**EXT2 (Exostosin glycosyltransferase 2), Sus scrofa [A0A5G2QNB9]**

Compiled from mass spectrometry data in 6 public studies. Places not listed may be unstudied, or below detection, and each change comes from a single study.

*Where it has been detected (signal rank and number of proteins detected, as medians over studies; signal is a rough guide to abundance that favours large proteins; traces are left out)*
* blood plasma	#460 of 1000 (1 study)
* granulosa cells	#1700 of 3700 (2 studies, 1400 to 2100)
* anterior pituitary cells	#3100 of 6400 (1 study)
* pancreas	#4400 of 6900 (1 study)

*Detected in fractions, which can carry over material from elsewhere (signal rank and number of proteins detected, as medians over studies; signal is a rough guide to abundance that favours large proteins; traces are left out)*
* blood plasma, depleted of abundant proteins	#290 of 1100 (1 study)